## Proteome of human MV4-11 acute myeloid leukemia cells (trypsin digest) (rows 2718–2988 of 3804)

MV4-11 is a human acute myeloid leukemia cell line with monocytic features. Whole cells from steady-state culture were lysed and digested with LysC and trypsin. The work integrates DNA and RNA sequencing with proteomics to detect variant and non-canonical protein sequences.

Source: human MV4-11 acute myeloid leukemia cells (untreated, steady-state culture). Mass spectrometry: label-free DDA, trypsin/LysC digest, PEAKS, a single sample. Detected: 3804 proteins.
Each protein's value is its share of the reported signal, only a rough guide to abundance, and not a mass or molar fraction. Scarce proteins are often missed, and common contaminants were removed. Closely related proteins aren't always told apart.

RRAS Ras-related protein R-Ras [P10301] | 12 ppm
MRPL2 Large ribosomal subunit protein uL2m [Q5T653] | 12 ppm
SRGN Serglycin [P10124] | 12 ppm
H1-3 Histone H1.3 [P16402] | 12 ppm
CALCOCO2 Calcium-binding and coiled-coil domain-containing protein 2 [Q13137] | 12 ppm
RDH11 Retinol dehydrogenase 11 [Q8TC12] | 12 ppm
ICOSLG ICOS ligand [O75144] | 12 ppm
LRIF1 Ligand-dependent nuclear receptor-interacting factor 1 [Q5T3J3] | 12 ppm
GOLGA2 Golgin subfamily A member 2 [Q08379] | 12 ppm
TXNRD2 Thioredoxin reductase 2, mitochondrial [Q9NNW7] | 12 ppm
DOHH Deoxyhypusine hydroxylase [Q9BU89] | 12 ppm
MCAT Malonyl-CoA-acyl carrier protein transacylase, mitochondrial [Q8IVS2] | 12 ppm
GAK Cyclin-G-associated kinase [O14976] | 11 ppm
TNPO1 Transportin-1 [Q92973] | 11 ppm
ACAD10 Acyl-CoA dehydrogenase family member 10 [Q6JQN1] | 11 ppm
FASTKD5 FAST kinase domain-containing protein 5, mitochondrial [Q7L8L6] | 11 ppm
DCTN4 Dynactin subunit 4 [Q9UJW0] | 11 ppm
MAIP1 m-AAA protease-interacting protein 1, mitochondrial [Q8WWC4] | 11 ppm
KIF20A Kinesin-like protein KIF20A [O95235] | 11 ppm
RRBP1 Ribosome-binding protein 1 [Q9P2E9] | 11 ppm
NKAP NF-kappa-B-activating protein [Q8N5F7] | 11 ppm
MRPS35 Small ribosomal subunit protein mS35 [P82673] | 11 ppm
AGO1 Protein argonaute-1 [Q9UL18] | 11 ppm
DYRK1A Dual specificity tyrosine-phosphorylation-regulated kinase 1A [Q13627] | 11 ppm
C19orf25 UPF0449 protein C19orf25 [Q9UFG5] | 11 ppm
NME3 Nucleoside diphosphate kinase 3 [Q13232] | 11 ppm
C17orf75 Protein Njmu-R1 [Q9HAS0] | 11 ppm
RFT1 Man(5)GlcNAc(2)-PP-dolichol translocation protein RFT1 [Q96AA3] | 11 ppm
ZNF330 Zinc finger protein 330 [Q9Y3S2] | 11 ppm
CD276 CD276 antigen [Q5ZPR3] | 11 ppm
VLDLR Very low-density lipoprotein receptor [P98155] | 11 ppm
F11R Junctional adhesion molecule A [Q9Y624] | 11 ppm
GOLGA3 Golgin subfamily A member 3 [Q08378] | 11 ppm
MED31 Mediator of RNA polymerase II transcription subunit 31 [Q9Y3C7] | 11 ppm
PGM2L1 Glucose 1,6-bisphosphate synthase [Q6PCE3] | 11 ppm
TAP2 Antigen peptide transporter 2 [Q03519] | 11 ppm
ATG4B Cysteine protease ATG4B [Q9Y4P1] | 11 ppm
NIBAN1 Protein Niban 1 [Q9BZQ8] | 11 ppm
KRR1 KRR1 small subunit processome component homolog [Q13601] | 11 ppm
MRPL41 Large ribosomal subunit protein mL41 [Q8IXM3] | 11 ppm
NCK2 Cytoplasmic protein NCK2 [O43639] | 11 ppm
RPP38 Ribonuclease P protein subunit p38 [P78345] | 11 ppm
PIN4 Peptidyl-prolyl cis-trans isomerase NIMA-interacting 4 [Q9Y237] | 11 ppm
SHFL Shiftless antiviral inhibitor of ribosomal frameshifting protein [Q9NUL5] | 11 ppm
PARP2 Poly [ADP-ribose] polymerase 2 [Q9UGN5] | 11 ppm
TYROBP TYRO protein tyrosine kinase-binding protein [O43914] | 11 ppm
ZNF830 Zinc finger protein 830 [Q96NB3] | 11 ppm
ALKBH5 RNA demethylase ALKBH5 [Q6P6C2] | 11 ppm
PCLAF PCNA-associated factor [Q15004] | 11 ppm
VAC14 Protein VAC14 homolog [Q08AM6] | 11 ppm
EAPP E2F-associated phosphoprotein [Q56P03] | 11 ppm
GOT1 Aspartate aminotransferase, cytoplasmic [P17174] | 11 ppm
AP3M1 AP-3 complex subunit mu-1 [Q9Y2T2] | 11 ppm
SPRYD4 SPRY domain-containing protein 4 [Q8WW59] | 11 ppm
PCF11 Pre-mRNA cleavage complex 2 protein Pcf11 [O94913] | 11 ppm
ALKBH3 Alpha-ketoglutarate-dependent dioxygenase alkB homolog 3 [Q96Q83] | 11 ppm
BTAF1 TATA-binding protein-associated factor 172 [O14981] | 11 ppm
TIGAR Fructose-2,6-bisphosphatase TIGAR [Q9NQ88] | 11 ppm
PIP4K2C Phosphatidylinositol 5-phosphate 4-kinase type-2 gamma [Q8TBX8] | 11 ppm
CRTAP Cartilage-associated protein [O75718] | 11 ppm
NSD2 Histone-lysine N-methyltransferase NSD2 [O96028] | 11 ppm
TMEM154 Transmembrane protein 154 [Q6P9G4] | 11 ppm
DCTD Deoxycytidylate deaminase [P32321] | 11 ppm
MYD88 Myeloid differentiation primary response protein MyD88 [Q99836] | 11 ppm
SSU72 RNA polymerase II subunit A C-terminal domain phosphatase SSU72 [Q9NP77] | 11 ppm
AGL Glycogen debranching enzyme [P35573] | 11 ppm
PLCB3 1-phosphatidylinositol 4,5-bisphosphate phosphodiesterase beta-3 [Q01970] | 11 ppm
RBM42 RNA-binding protein 42 [Q9BTD8] | 11 ppm
MFSD1 Lysosomal dipeptide transporter MFSD1 [Q9H3U5] | 11 ppm
NRBP1 Nuclear receptor-binding protein [Q9UHY1] | 11 ppm
NFRKB Nuclear factor related to kappa-B-binding protein [Q6P4R8] | 11 ppm
MGST1 Microsomal glutathione S-transferase 1 [P10620] | 11 ppm
TTC28 Tetratricopeptide repeat protein 28 [Q96AY4] | 11 ppm
SKIC8 Superkiller complex protein 8 [Q9GZS3] | 11 ppm
BCL2 Apoptosis regulator Bcl-2 [P10415] | 11 ppm
FKBP15 FK506-binding protein 15 [Q5T1M5] | 11 ppm
TTF2 Transcription termination factor 2 [Q9UNY4] | 11 ppm
HELZ2 3'-5' exoribonuclease HELZ2 [Q9BYK8] | 11 ppm
PPM1F Protein phosphatase 1F [P49593] | 11 ppm
KIFBP KIF-binding protein [Q96EK5] | 11 ppm
ZNF629 Zinc finger protein 629 [Q9UEG4] | 11 ppm
MGST3 Glutathione S-transferase 3, mitochondrial [O14880] | 11 ppm
PHIP PH-interacting protein [Q8WWQ0] | 11 ppm
MTSS2 Protein MTSS 2 [Q765P7] | 11 ppm
LRRC8C Volume-regulated anion channel subunit LRRC8C [Q8TDW0] | 11 ppm
MORF4L2 Mortality factor 4-like protein 2 [Q15014] | 11 ppm
CARS1 Cysteine--tRNA ligase, cytoplasmic [P49589] | 10 ppm
NOP9 Nucleolar protein 9 [Q86U38] | 10 ppm
SRA1 Steroid receptor RNA activator 1 [Q9HD15] | 10 ppm
LUC7L Putative RNA-binding protein Luc7-like 1 [Q9NQ29] | 10 ppm
GLE1 mRNA export factor GLE1 [Q53GS7] | 10 ppm
TSG101 Tumor susceptibility gene 101 protein [Q99816] | 10 ppm
SNX27 Sorting nexin-27 [Q96L92] | 10 ppm
NOM1 Nucleolar MIF4G domain-containing protein 1 [Q5C9Z4] | 10 ppm
SIGIRR Single Ig IL-1-related receptor [Q6IA17] | 10 ppm
TCIRG1 V-type proton ATPase 116 kDa subunit a 3 [Q13488] | 10 ppm
AP1S1 AP-1 complex subunit sigma-1A [P61966] | 10 ppm
MCRIP1 Mapk-regulated corepressor-interacting protein 1 [C9JLW8] | 10 ppm
METTL14 N(6)-adenosine-methyltransferase non-catalytic subunit METTL14 [Q9HCE5] | 10 ppm
EEF2K Eukaryotic elongation factor 2 kinase [O00418] | 10 ppm
MGME1 Mitochondrial genome maintenance exonuclease 1 [Q9BQP7] | 10 ppm
MAP2K3 Dual specificity mitogen-activated protein kinase kinase 3 [P46734] | 10 ppm
PKP1 Plakophilin-1 [Q13835] | 10 ppm
COPS6 COP9 signalosome complex subunit 6 [Q7L5N1] | 10 ppm
MRPL16 Large ribosomal subunit protein uL16m [Q9NX20] | 10 ppm
TPX2 Targeting protein for Xklp2 [Q9ULW0] | 10 ppm
GMFB Glia maturation factor beta [P60983] | 10 ppm
MAP3K7 Mitogen-activated protein kinase kinase kinase 7 [O43318] | 10 ppm
RBBP6 E3 ubiquitin-protein ligase RBBP6 [Q7Z6E9] | 10 ppm
POLR2H DNA-directed RNA polymerases I, II, and III subunit RPABC3 [P52434] | 10 ppm
MBNL1 Muscleblind-like protein 1 [Q9NR56] | 10 ppm
AKT1 RAC-alpha serine/threonine-protein kinase [P31749] | 10 ppm
C11orf68 UPF0696 protein C11orf68 [Q9H3H3] | 10 ppm
MED15 Mediator of RNA polymerase II transcription subunit 15 [Q96RN5] | 10 ppm
SQLE Squalene monooxygenase [Q14534] | 10 ppm
TRIM65 E3 ubiquitin-protein ligase TRIM65 [Q6PJ69] | 10 ppm
CFP Properdin [P27918] | 10 ppm
MRPL35 Large ribosomal subunit protein bL35m [Q9NZE8] | 10 ppm
NCAPG2 Condensin-2 complex subunit G2 [Q86XI2] | 10 ppm
SNF8 Vacuolar-sorting protein SNF8 [Q96H20] | 10 ppm
NECTIN2 Nectin-2 [Q92692] | 10 ppm
EXOC3 Exocyst complex component 3 [O60645] | 10 ppm
PAXBP1 PAX3- and PAX7-binding protein 1 [Q9Y5B6] | 10 ppm
SLC39A6 Zinc transporter ZIP6 [Q13433] | 10 ppm
BRD7 Bromodomain-containing protein 7 [Q9NPI1] | 10 ppm
DDX47 Probable ATP-dependent RNA helicase DDX47 [Q9H0S4] | 10 ppm
SMAD3 Mothers against decapentaplegic homolog 3 [P84022] | 10 ppm
DHX8 ATP-dependent RNA helicase DHX8 [Q14562] | 10 ppm
EMB Embigin [Q6PCB8] | 10 ppm
HIRIP3 HIRA-interacting protein 3 [Q9BW71] | 10 ppm
KDM4C Lysine-specific demethylase 4C [Q9H3R0] | 10 ppm
ACOT8 Acyl-coenzyme A thioesterase 8 [O14734] | 10 ppm
RFLNB Refilin-B [Q8N5W9] | 10 ppm
MORC3 MORC family CW-type zinc finger protein 3 [Q14149] | 10 ppm
LTV1 Protein LTV1 homolog [Q96GA3] | 10 ppm
ETFDH Electron transfer flavoprotein-ubiquinone oxidoreductase, mitochondrial [Q16134] | 10 ppm
COQ5 2-methoxy-6-polyprenyl-1,4-benzoquinol methylase, mitochondrial [Q5HYK3] | 10 ppm
ALAD Delta-aminolevulinic acid dehydratase [P13716] | 9.9 ppm
GIPC1 PDZ domain-containing protein GIPC1 [O14908] | 9.9 ppm
MCU Calcium uniporter protein, mitochondrial [Q8NE86] | 9.9 ppm
EPS15L1 Epidermal growth factor receptor substrate 15-like 1 [Q9UBC2] | 9.9 ppm
S100A14 Protein S100-A14 [Q9HCY8] | 9.9 ppm
CHTF18 Chromosome transmission fidelity protein 18 homolog [Q8WVB6] | 9.9 ppm
APOO MICOS complex subunit MIC26 [Q9BUR5] | 9.8 ppm
GFI1 Zinc finger protein Gfi-1 [Q99684] | 9.8 ppm
CPSF4 Cleavage and polyadenylation specificity factor subunit 4 [O95639] | 9.8 ppm
GLYR1 Cytokine-like nuclear factor N-PAC [Q49A26] | 9.8 ppm
DBT Lipoamide acyltransferase component of branched-chain alpha-keto acid dehydrogenase complex, mitochondrial [P11182] | 9.8 ppm
FUCA2 Plasma alpha-L-fucosidase [Q9BTY2] | 9.8 ppm
CBL E3 ubiquitin-protein ligase CBL [P22681] | 9.8 ppm
RALBP1 RalA-binding protein 1 [Q15311] | 9.8 ppm
SLC30A7 Zinc transporter 7 [Q8NEW0] | 9.7 ppm
NCBP3 Nuclear cap-binding protein subunit 3 [Q53F19] | 9.7 ppm
SFSWAP Splicing factor, suppressor of white-apricot homolog [Q12872] | 9.7 ppm
COX7A2L Cytochrome c oxidase subunit 7A2-like, mitochondrial [O14548] | 9.7 ppm
POLE DNA polymerase epsilon catalytic subunit A [Q07864] | 9.7 ppm
DDX49 Probable ATP-dependent RNA helicase DDX49 [Q9Y6V7] | 9.7 ppm
TRAPPC4 Trafficking protein particle complex subunit 4 [Q9Y296] | 9.7 ppm
MAX Protein max [P61244] | 9.7 ppm
DCTN6 Dynactin subunit 6 [O00399] | 9.7 ppm
SLC27A4 Long-chain fatty acid transport protein 4 [Q6P1M0] | 9.7 ppm
INCENP Inner centromere protein [Q9NQS7] | 9.7 ppm
CYBC1 Cytochrome b-245 chaperone 1 [Q9BQA9] | 9.6 ppm
BCR Breakpoint cluster region protein [P11274] | 9.6 ppm
KNOP1 Lysine-rich nucleolar protein 1 [Q1ED39] | 9.6 ppm
ZMAT2 Zinc finger matrin-type protein 2 [Q96NC0] | 9.6 ppm
NUDT16L1 Tudor-interacting repair regulator protein [Q9BRJ7] | 9.6 ppm
NOL8 Nucleolar protein 8 [Q76FK4] | 9.6 ppm
PPP1R12A Protein phosphatase 1 regulatory subunit 12A [O14974] | 9.6 ppm
CABIN1 Calcineurin-binding protein cabin-1 [Q9Y6J0] | 9.6 ppm
MRPS11 Small ribosomal subunit protein uS11m [P82912] | 9.6 ppm
PJA2 E3 ubiquitin-protein ligase Praja-2 [O43164] | 9.6 ppm
GIT1 ARF GTPase-activating protein GIT1 [Q9Y2X7] | 9.5 ppm
MED18 Mediator of RNA polymerase II transcription subunit 18 [Q9BUE0] | 9.5 ppm
TFAP4 Transcription factor AP-4 [Q01664] | 9.5 ppm
PROSER2 Proline and serine-rich protein 2 [Q86WR7] | 9.5 ppm
TRADD Tumor necrosis factor receptor type 1-associated DEATH domain protein [Q15628] | 9.5 ppm
NT5C 5'(3')-deoxyribonucleotidase, cytosolic type [Q8TCD5] | 9.5 ppm
RAB3D Ras-related protein Rab-3D [O95716] | 9.5 ppm
TSSC4 U5 small nuclear ribonucleoprotein TSSC4 [Q9Y5U2] | 9.5 ppm
NF1 Neurofibromin [P21359] | 9.4 ppm
CWC22 Pre-mRNA-splicing factor CWC22 homolog [Q9HCG8] | 9.4 ppm
CYB5A Cytochrome b5 [P00167] | 9.4 ppm
ADAM9 Disintegrin and metalloproteinase domain-containing protein 9 [Q13443] | 9.4 ppm
TMEM97 Sigma intracellular receptor 2 [Q5BJF2] | 9.4 ppm
CELF1 CUGBP Elav-like family member 1 [Q92879] | 9.4 ppm
NSMCE1 Non-structural maintenance of chromosomes element 1 homolog [Q8WV22] | 9.4 ppm
IFT27 Intraflagellar transport protein 27 homolog [Q9BW83] | 9.4 ppm
SMC6 Structural maintenance of chromosomes protein 6 [Q96SB8] | 9.4 ppm
FUT4 Alpha-(1,3)-fucosyltransferase 4 [P22083] | 9.4 ppm
LAPTM5 Lysosomal-associated transmembrane protein 5 [Q13571] | 9.4 ppm
ANAPC7 Anaphase-promoting complex subunit 7 [Q9UJX3] | 9.4 ppm
POLA2 DNA polymerase alpha subunit B [Q14181] | 9.4 ppm
SPC24 Kinetochore protein Spc24 [Q8NBT2] | 9.4 ppm
KNTC1 Kinetochore-associated protein 1 [P50748] | 9.3 ppm
G3BP2 Ras GTPase-activating protein-binding protein 2 [Q9UN86] | 9.2 ppm
PIGS GPI-anchor transamidase component PIGS [Q96S52] | 9.2 ppm
GATM Glycine amidinotransferase, mitochondrial [P50440] | 9.2 ppm
MRPL47 Large ribosomal subunit protein uL29m [Q9HD33] | 9.2 ppm
YKT6 Synaptobrevin homolog YKT6 [O15498] | 9.2 ppm
NUDT9 ADP-ribose pyrophosphatase, mitochondrial [Q9BW91] | 9.2 ppm
KTI12 Protein KTI12 homolog [Q96EK9] | 9.2 ppm
MRPS12 Small ribosomal subunit protein uS12m [O15235] | 9.2 ppm
C18orf21 UPF0711 protein C18orf21 [Q32NC0] | 9.2 ppm
SDC2 Syndecan-2 [P34741] | 9.2 ppm
CRIPT Cysteine-rich PDZ-binding protein [Q9P021] | 9.1 ppm
MRM1 rRNA methyltransferase 1, mitochondrial [Q6IN84] | 9.1 ppm
LAMTOR2 Ragulator complex protein LAMTOR2 [Q9Y2Q5] | 9.1 ppm
CHLSN Protein cholesin [Q9BRJ6] | 9.1 ppm
USP4 Ubiquitin carboxyl-terminal hydrolase 4 [Q13107] | 9.1 ppm
SKA3 Spindle and kinetochore-associated protein 3 [Q8IX90] | 9.1 ppm
TOR1B Torsin-1B [O14657] | 9.1 ppm
TRIP10 Cdc42-interacting protein 4 [Q15642] | 9.1 ppm
CD2AP CD2-associated protein [Q9Y5K6] | 9.1 ppm
GPAA1 GPI-anchor transamidase component GPAA1 [O43292] | 9 ppm
OXNAD1 Oxidoreductase NAD-binding domain-containing protein 1 [Q96HP4] | 9 ppm
WDR6 tRNA (34-2'-O)-methyltransferase regulator WDR6 [Q9NNW5] | 9 ppm
C2CD5 C2 domain-containing protein 5 [Q86YS7] | 9 ppm
GEMIN6 Gem-associated protein 6 [Q8WXD5] | 9 ppm
TIFAB TRAF-interacting protein with FHA domain-containing protein B [Q6ZNK6] | 9 ppm
PEF1 Peflin [Q9UBV8] | 9 ppm
LACTB Serine beta-lactamase-like protein LACTB, mitochondrial [P83111] | 9 ppm
KLF16 Krueppel-like factor 16 [Q9BXK1] | 8.9 ppm
CC2D1A Coiled-coil and C2 domain-containing protein 1A [Q6P1N0] | 8.9 ppm
NUMA1 Nuclear mitotic apparatus protein 1 [Q14980] | 8.9 ppm
TAB1 TGF-beta-activated kinase 1 and MAP3K7-binding protein 1 [Q15750] | 8.9 ppm
CYBRD1 Plasma membrane ascorbate-dependent reductase CYBRD1 [Q53TN4] | 8.9 ppm
DYNLL1 Dynein light chain 1, cytoplasmic [P63167] | 8.9 ppm
PAK4 Serine/threonine-protein kinase PAK 4 [O96013] | 8.9 ppm
BORCS5 BLOC-1-related complex subunit 5 [Q969J3] | 8.9 ppm
TMEM126A Transmembrane protein 126A [Q9H061] | 8.9 ppm
DDX52 Probable ATP-dependent RNA helicase DDX52 [Q9Y2R4] | 8.8 ppm
PBXIP1 Pre-B-cell leukemia transcription factor-interacting protein 1 [Q96AQ6] | 8.8 ppm
NTPCR Cancer-related nucleoside-triphosphatase [Q9BSD7] | 8.8 ppm
TRAPPC5 Trafficking protein particle complex subunit 5 [Q8IUR0] | 8.8 ppm
CDC23 Cell division cycle protein 23 homolog [Q9UJX2] | 8.8 ppm
FARS2 Phenylalanine--tRNA ligase, mitochondrial [O95363] | 8.8 ppm
DECR2 Peroxisomal 2,4-dienoyl-CoA reductase [(3E)-enoyl-CoA-producing] [Q9NUI1] | 8.8 ppm
NKTR NK-tumor recognition protein [P30414] | 8.8 ppm
PRR14 Proline-rich protein 14 [Q9BWN1] | 8.8 ppm
AP3D1 AP-3 complex subunit delta-1 [O14617] | 8.8 ppm
STK32C Serine/threonine-protein kinase 32C [Q86UX6] | 8.8 ppm
ZFC3H1 Zinc finger C3H1 domain-containing protein [O60293] | 8.8 ppm
SAP30BP SAP30-binding protein [Q9UHR5] | 8.8 ppm
PRKCI Protein kinase C iota type [P41743] | 8.8 ppm
FDX1 Adrenodoxin, mitochondrial [P10109] | 8.7 ppm
MTFP1 Mitochondrial fission process protein 1 [Q9UDX5] | 8.7 ppm
POLR2J DNA-directed RNA polymerase II subunit RPB11-a [P52435] | 8.7 ppm
FAM50A Protein FAM50A [Q14320] | 8.7 ppm
CRABP2 Cellular retinoic acid-binding protein 2 [P29373] | 8.7 ppm
SEC24A Protein transport protein Sec24A [O95486] | 8.7 ppm
ELP2 Elongator complex protein 2 [Q6IA86] | 8.7 ppm
S100A10 Protein S100-A10 [P60903] | 8.6 ppm
EMSY BRCA2-interacting transcriptional repressor EMSY [Q7Z589] | 8.6 ppm
PRCC Proline-rich protein PRCC [Q92733] | 8.6 ppm
POLDIP2 Polymerase delta-interacting protein 2 [Q9Y2S7] | 8.6 ppm
MTM1 Myotubularin [Q13496] | 8.6 ppm
SDE2 Splicing regulator SDE2 [Q6IQ49] | 8.6 ppm
CD46 Membrane cofactor protein [P15529] | 8.6 ppm
CTPS2 CTP synthase 2 [Q9NRF8] | 8.6 ppm
KIF23 Kinesin-like protein KIF23 [Q02241] | 8.5 ppm
UBXN7 UBX domain-containing protein 7 [O94888] | 8.5 ppm
ERCC3 General transcription and DNA repair factor IIH helicase/translocase subunit XPB [P19447] | 8.5 ppm
EIF1AX Eukaryotic translation initiation factor 1A, X-chromosomal [P47813] | 8.5 ppm
SLC25A12 Electrogenic aspartate/glutamate antiporter SLC25A12, mitochondrial [O75746] | 8.5 ppm
TOR1AIP2 Torsin-1A-interacting protein 2 [Q8NFQ8] | 8.5 ppm
ERCC6L DNA excision repair protein ERCC-6-like [Q2NKX8] | 8.4 ppm
STX6 Syntaxin-6 [O43752] | 8.4 ppm
PODXL2 Podocalyxin-like protein 2 [Q9NZ53] | 8.4 ppm
ABCF3 ATP-binding cassette sub-family F member 3 [Q9NUQ8] | 8.4 ppm
WDR83 WD repeat domain-containing protein 83 [Q9BRX9] | 8.4 ppm